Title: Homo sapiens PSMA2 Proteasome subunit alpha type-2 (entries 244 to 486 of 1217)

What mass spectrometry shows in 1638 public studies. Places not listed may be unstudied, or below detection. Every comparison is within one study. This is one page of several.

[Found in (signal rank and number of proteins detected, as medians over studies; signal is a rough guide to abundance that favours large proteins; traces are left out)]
• neurons  #680 of 5800 (1 study)
• SeAx cells  #530 of 3500 (1 study)
• double-positive cells  #680 of 5800 (1 study)
• tumor pericytes  #670 of 5600 (1 study)
• CD8+ T cells  #430 of 2400 (4 studies, 320 to 820)
• A549 cells (Homo sapiens with Influenza A virus)  #750 of 7100 (4 studies, 340 to 1600)
• SK-HEP-1 cells  #540 of 3600 (1 study)
• peripheral blood AML blasts  #670 of 5500 (1 study)
• T-REx-293 cells  #750 of 7100 (2 studies, 590 to 920)
• ovarian tumor  #770 of 7300 (3 studies, 730 to 1000)
• PL-21 cells  #680 of 5700 (1 study)
• urothelial tumor cells  #550 of 3700 (1 study)
• U937 cells  #660 of 5400 (6 studies, 410 to 1000)
• umbilical cord blood  #420 of 2200 (1 study)
• Ewing sarcoma xenograft tumors (Homo sapiens with Mus musculus)  #670 of 5600 (1 study)
• SNU-387 cells  #720 of 6300 (2 studies, 580 to 860)
• dental pulp stem cells  #600 of 4400 (1 study)
• OPM-2 cells  #820 of 8100 (1 study)
• SW620 cells  #640 of 5000 (6 studies, 350 to 960)
• Ishikawa cells  #660 of 5400 (2 studies, 310 to 1000)
• liver metastasis  #760 of 7000 (1 study)
• NLF cells  #540 of 3600 (1 study)
• tear fluid  #440 of 2400 (7 studies, 230 to 610)
• T47D cells  #590 of 4300 (8 studies, middle half 510 to 880)
• circulating osteoprogenitor cells  #490 of 2900 (1 study)
• neural stem cells  #840 of 8400 (2 studies, 410 to 1300)
• PeTa cells  #550 of 3700 (1 study)
• HEL92.1.7 cells  #700 of 5800 (1 study)
• gastric cancer cell lines  #790 of 7500 (1 study)
• KG-1a cells  #710 of 6000 (1 study)
• NBL-S cells  #570 of 3900 (1 study)
• A549-ACE2 cells  #700 of 5700 (3 studies, 470 to 970)
• CD34+ bone marrow cells  #600 of 4100 (1 study)
• carotid artery  #430 of 2200 (1 study)
• pericytes (Homo sapiens with Human immunodeficiency virus 1 with Severe acute respiratory syndrome coronavirus 2)  #750 of 6500 (1 study)
• SK-N-BE(2)-C cells  #640 of 4700 (1 study)
• pancreatic duct-like organoids  #670 of 5200 (2 studies, 570 to 780)
• NCI-H660 cells  #910 of 9500 (1 study)
• A375R cells  #710 of 5600 (1 study)
• colon goblet cells  #780 of 6800 (1 study)
• medulloblastoma  #830 of 7700 (2 studies, 600 to 1100)
• MDA-MB-231 cells  #610 of 4100 (40 studies, middle half 500 to 970)
• adipose-derived stem cells  #520 of 3100 (1 study)
• thymus  #520 of 3100 (1 study)
• HepG2 cells  #730 of 5800 (21 studies, middle half 480 to 1100)
• bone marrow mesenchymal stromal cells  #660 of 4800 (2 studies, 530 to 800)
• nasal epithelium ALI culture (Homo sapiens with Severe acute respiratory syndrome coronavirus 2)  #620 of 4300 (1 study)
• MEG-01 cells  #820 of 7300 (2 studies, 610 to 1000)
• skin fibroblasts  #610 of 4100 (8 studies, middle half 470 to 700)
• blastocyst  #730 of 5800 (1 study)
• induced neurons  #730 of 5900 (5 studies, 220 to 1100)
• UPMD2 cells  #540 of 3200 (1 study)
• U251 cells  #700 of 5400 (3 studies, 440 to 720)
• Mono-Mac-6 cells  #740 of 6000 (1 study)
• LNCaP cells  #680 of 5000 (8 studies, middle half 510 to 940)
• keratinocytes  #610 of 4100 (6 studies, 260 to 790)
• SK-OV-3 cells  #600 of 3900 (5 studies, 310 to 1100)
• kidney tubules  #680 of 5000 (1 study)
• MOLM-13 cells  #670 of 4800 (4 studies, 590 to 780)
• dermal lymphatic endothelial cells  #660 of 4600 (1 study)
• MCF7 cells  #620 of 4200 (37 studies, middle half 460 to 1000)
• HCC827 cells  #650 of 4500 (2 studies, 240 to 1100)
• K562 cells  #740 of 5900 (22 studies, middle half 430 to 860)
• Kasumi-1 cells  #650 of 4500 (3 studies, 550 to 980)
• ABC-1 cells  #560 of 3300 (1 study)
• Caco-2 cells (Homo sapiens with Severe acute respiratory syndrome coronavirus 2)  #690 of 5100 (4 studies, 620 to 1000)
• dermal fibroblasts  #710 of 5300 (10 studies, middle half 530 to 920)
• bronchial epithelial cells (Homo sapiens with Severe acute respiratory syndrome coronavirus 2)  #710 of 5400 (1 study)
• Huh7 cells (Homo sapiens with Poliovirus)  #410 of 1800 (1 study)
• WaGa cells (Homo sapiens with Merkel cell polyomavirus)  #630 of 4200 (1 study)
• lung tumor  #630 of 4100 (4 studies, 540 to 4100)
• intestinal organoid monolayers (Homo sapiens with microbial community)  #780 of 6300 (1 study)
• embryonic stem cells  #820 of 7100 (6 studies, 490 to 1400)
• prostate cancer organoids  #820 of 7100 (1 study)
• cancer-associated fibroblasts  #800 of 6700 (2 studies, 770 to 840)
• 786-O cells  #430 of 1900 (2 studies, 220 to 630)
• brainstem organoids  #540 of 3000 (1 study)
• nasal secretions  #370 of 1400 (1 study)
• myoblasts  #510 of 2700 (2 studies, 430 to 580)
• high-grade glioma  #580 of 3500 (2 studies, 510 to 640)
• TIG-3 cells  #800 of 6700 (1 study)
• adrenal gland  #780 of 6300 (3 studies, 690 to 1400)
• intervertebral disc  #370 of 1400 (1 study)
• pheochromocytoma cells  #600 of 3600 (1 study)
• A549-ACE2 cells (Homo sapiens with Severe acute respiratory syndrome coronavirus 2)  #750 of 5700 (3 studies, 470 to 980)
• HK-2 cells  #670 of 4600 (2 studies, 440 to 910)
• A549 cells (Homo sapiens with Human adenovirus C serotype 5)  #740 of 5600 (1 study)
• HL-60 cells  #670 of 4600 (6 studies, 290 to 1000)
• umbilical vein endothelial cells  #640 of 4100 (6 studies, 300 to 1100)
• bone marrow reticulocytes  #410 of 1700 (1 study)
• Huh7 cells  #820 of 6900 (13 studies, middle half 510 to 1400)
• 143B cells  #670 of 4500 (1 study)
• nasal epithelium ALI culture  #650 of 4300 (1 study)
• prostate tumor xenograft  #380 of 1500 (1 study)
• 3D intestinal model  #330 of 1100 (1 study)
• HFFF2 cells (Homo sapiens with Human betaherpesvirus 5)  #820 of 6800 (1 study)
• neuroepithelial stem cells  #570 of 3200 (1 study)
• NB4 cells  #700 of 4900 (2 studies, 500 to 900)
• primary hepatocytes  #700 of 4900 (3 studies, 510 to 720)
• cerebellar white matter  #300 of 890 (1 study)
• OCI cells  #540 of 2900 (1 study)
• SIG-M5 cells  #760 of 5800 (1 study)
• endothelial cells  #520 of 2700 (2 studies, 330 to 700)
• MM.1S cells  #750 of 5600 (8 studies, middle half 580 to 1300)
• iPSC-derived podocytes  #580 of 3400 (1 study)
• AGS cells  #730 of 5300 (3 studies, 610 to 850)
• Panc 10.05 cells  #740 of 5500 (1 study)
• naive B cells  #580 of 3300 (2 studies, 370 to 790)
• cardiac organoids  #730 of 5200 (2 studies, 520 to 940)
• pericytes (Homo sapiens with Severe acute respiratory syndrome coronavirus 2)  #820 of 6500 (1 study)
• brain microvascular endothelial cells  #710 of 4900 (5 studies, 580 to 1100)
• stem cell-derived cardiomyocyte aggregates  #640 of 4000 (1 study)
• MCF10A cells  #600 of 3400 (11 studies, middle half 520 to 960)
• THP-1 cells (Homo sapiens with Semliki Forest virus)  #720 of 4900 (1 study)
• lung microvascular endothelial cells  #700 of 4600 (1 study)
• bronchial epithelial cells (Homo sapiens with Severe acute respiratory syndrome-related coronavirus)  #760 of 5400 (1 study)
• Tig120 fibroblasts  #610 of 3500 (1 study)
• ME-1 cells  #780 of 5800 (1 study)
• right atrium  #750 of 5200 (2 studies, 600 to 900)
• hepatocyte spheroids  #580 of 3200 (3 studies, 460 to 780)
• thyroid gland  #650 of 4000 (3 studies, 470 to 1100)
• JeKo-1 cells  #770 of 5500 (1 study)
• retinal pigment epithelium  #880 of 7100 (1 study)
• tumor-associated macrophages  #710 of 4700 (2 studies, 510 to 910)
• 1321N1 cells  #1100 of 11000 (1 study)
• myoblasts (Homo sapiens with Zika virus)  #600 of 3300 (1 study)
• HBEC3-KT cells  #710 of 4600 (1 study)
• tear fluid and conjunctival cells  #340 of 1100 (1 study)
• MM6 cells  #800 of 5900 (1 study)
• lymph node  #470 of 2000 (1 study)
• brain organoids (Homo sapiens with Oropouche virus)  #760 of 5200 (1 study)
• glioblastoma cells  #630 of 3600 (7 studies, 440 to 1100)
• mitral valve  #570 of 3000 (1 study)
• EOL-1 cells  #800 of 5900 (1 study)
• TT cells  #940 of 8100 (1 study)
• SU.86.86 cells  #930 of 7900 (1 study)
• conventional CD4+ T cells  #570 of 3000 (1 study)
• HEL cells  #780 of 5500 (1 study)
• vertebra  #800 of 5700 (1 study)
• OCI-AML5 cells  #810 of 5900 (1 study)
• H1792 cells  #570 of 2900 (1 study)
• tumor  #830 of 6200 (1 study)
• T24 cells  #700 of 4400 (4 studies, 350 to 1100)
• HCT116 cells  #760 of 5100 (34 studies, middle half 550 to 890)
• GAMG cells  #880 of 7000 (2 studies, 600 to 1200)
• arterial media  #280 of 670 (1 study)
• Merkel cell carcinoma xenograft tumor (Homo sapiens with Mus musculus)  #1100 of 11000 (1 study)
• air-liquid interface bronchial epithelial cultures (Homo sapiens with Rhinovirus C)  #470 of 1900 (1 study)
• induced hepatocytes  #820 of 5900 (1 study)
• left ventricle  #760 of 5000 (5 studies, 500 to 1700)
• synovial fibroblasts  #680 of 4100 (2 studies, 590 to 770)
• transplanted colon organoids  #730 of 4700 (1 study)
• monocytes (Homo sapiens with Zika virus)  #570 of 2800 (1 study)
• pluripotent stem cell-derived neurons  #680 of 4100 (1 study)
• DKFZ-BT40 cells  #800 of 5600 (1 study)
• SW1990 cells  #900 of 7000 (1 study)
• iPSC-derived myoblasts  #810 of 5700 (1 study)
• MDA-MB-436 cells  #440 of 1600 (1 study)
• blood neutrophils  #670 of 3800 (9 studies, middle half 450 to 900)
• activated CD4+ T cells  #630 of 3400 (1 study)
• HFFF-TERT fibroblasts (Homo sapiens with human cytomegalovirus)  #820 of 5800 (1 study)
• kidney endothelial cells  #1000 of 8500 (1 study)
• CD3+ T cells  #600 of 3100 (1 study)
• KG-1 cells  #840 of 6000 (1 study)
• retina  #700 of 4100 (2 studies, 680 to 710)
• epidermal keratinocytes  #590 of 2900 (3 studies, 140 to 1000)
• midbrain organoids  #720 of 4400 (2 studies, 540 to 890)
• astrocytes (Homo sapiens with Severe acute respiratory syndrome coronavirus 2)  #810 of 5600 (1 study)
• Caco-2 cells  #730 of 4500 (7 studies, 450 to 1200)
• MDA-MB-468 cells  #820 of 5600 (5 studies, 330 to 1600)
• OKF6/TERT1 cells  #700 of 4100 (1 study)
• cultured adipocytes  #850 of 6000 (1 study)
• thoracic aorta  #900 of 6800 (1 study)
• pluripotent stem cells  #820 of 5600 (1 study)
• Huh7 cells (Homo sapiens with Dengue virus)  #470 of 1800 (1 study)
• platelets  #610 of 3100 (7 studies, 280 to 1200)
• cancer cell lines  #920 of 6900 (2 studies, 720 to 1100)
• Huh7 cells (Homo sapiens with MERS coronavirus)  #910 of 6900 (1 study)
• amygdala  #460 of 1700 (1 study)
• Huh7 cells (Homo sapiens with Severe acute respiratory syndrome coronavirus 2)  #850 of 5900 (2 studies, 480 to 1200)
• WPMY-1 cells  #610 of 3100 (1 study)
• MUTZ-3 cells  #710 of 4200 (1 study)
• astrocytes (Homo sapiens with Human immunodeficiency virus 1 with Severe acute respiratory syndrome coronavirus 2)  #830 of 5600 (1 study)
• hepatocytes  #660 of 3500 (7 studies, 420 to 990)
• T-ALL cells  #770 of 4800 (2 studies, 650 to 880)
• CD4+CCR6+ T cells  #780 of 5000 (1 study)
• regulatory T cells  #620 of 3100 (1 study)
• HFF-1 cells (Homo sapiens with Monkeypox virus)  #610 of 3000 (1 study)
• sweat  #340 of 920 (2 studies, 330 to 350)
• KGN cells  #710 of 4100 (3 studies, 620 to 770)
• semen  #300 of 720 (1 study)
• rectal cancer  #710 of 4000 (1 study)
• liver  #760 of 4700 (21 studies, middle half 600 to 1100)
• 2102Ep cells  #630 of 3200 (1 study)
• SiHa cells (Homo sapiens with Human papillomavirus type 16)  #700 of 3900 (1 study)
• NCI-H1650 cells  #650 of 3300 (1 study)
• mesenchymal stem cells  #780 of 4800 (4 studies, 630 to 1800)
• brain endothelial cells  #1000 of 8500 (1 study)
• bone marrow  #700 of 3800 (2 studies, 360 to 1000)
• germinal vesicle oocytes  #870 of 6000 (1 study)
• coronary artery smooth muscle cells  #680 of 3600 (2 studies, 530 to 830)
• induced regulatory T cells  #670 of 3500 (1 study)
• endometrium  #710 of 4000 (1 study)
• medial ganglionic eminence  #310 of 760 (1 study)
• 2-cell embryo  #890 of 6100 (1 study)
• subcutaneous adipose tissue  #630 of 3100 (4 studies, 320 to 700)
• striatum  #330 of 840 (1 study)
• colorectal tumor  #720 of 4000 (5 studies, 470 to 730)
• UT-7 cells  #870 of 5900 (1 study)
• triple-negative breast cancer cells  #540 of 2300 (1 study)
• HaCaT cells  #550 of 2300 (10 studies, middle half 380 to 750)
• HT-29 cells  #970 of 7100 (6 studies, 420 to 2100)
• LNCaP AI cells  #940 of 6700 (1 study)
• HFFF2 cells  #940 of 6700 (1 study)
• 22Rv1 cells  #820 of 5100 (9 studies, middle half 600 to 1300)
• LN-229 cells  #620 of 2900 (1 study)
• melanoma tumor  #600 of 2700 (1 study)
• NCH82 cells  #580 of 2600 (1 study)
• dermal interstitial fluid  #410 of 1300 (1 study)
• iPSC-derived dopaminergic neurons  #1100 of 8800 (1 study)
• liver endothelial cells  #1100 of 8400 (1 study)
• placenta barrier model  #970 of 7000 (1 study)
• pelvis  #860 of 5400 (1 study)
• lung endothelial cells  #1100 of 8500 (1 study)
• KM12L4a cells  #870 of 5600 (1 study)
• aortic endothelial cells  #910 of 6100 (2 studies, 790 to 1000)
• vertebra bone marrow  #860 of 5400 (1 study)
• UPMM2 cells  #640 of 3000 (1 study)
• LGG275 astrocytoma cells  #850 of 5300 (1 study)
• Caki-1 cells  #550 of 2200 (3 studies, 310 to 830)
• bone marrow leukemic blasts  #540 of 2200 (1 study)
• outer annulus fibrosus  #450 of 1500 (1 study)
• epidermis of skin equivalent  #710 of 3700 (1 study)
• carotid atherosclerotic plaque  #640 of 3000 (2 studies, 580 to 710)
• MNT-1 cells  #890 of 5800 (2 studies, 820 to 960)
• cortical neurons  #540 of 2200 (1 study)
• SK-N-SH cells (Homo sapiens with West Nile virus)  #660 of 3200 (1 study)
• blood outgrowth endothelial cells  #1100 of 8300 (1 study)
• bladder cancer cell lines  #820 of 4900 (1 study)
• type 2 skeletal muscle fibers  #510 of 1900 (1 study)
• cortical organoids  #820 of 4800 (5 studies, 350 to 1200)
• HFF-1 cells (Homo sapiens with Human betaherpesvirus 5)  #840 of 5100 (1 study)
• skull  #770 of 4200 (2 studies, 710 to 820)